1-Ribosylimidazoleacetic acid

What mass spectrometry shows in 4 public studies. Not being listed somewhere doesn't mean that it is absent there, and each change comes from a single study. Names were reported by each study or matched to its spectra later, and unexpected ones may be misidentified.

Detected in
- blood plasma (Mus musculus): 2 studies
- blood plasma (Homo sapiens): 1 study
- blood serum (Homo sapiens): 1 study
- blood serum (Homo sapiens with Plasmodium falciparum): 1 study
- feces (Mus musculus): 1 study
- hippocampus (Rattus norvegicus): 1 study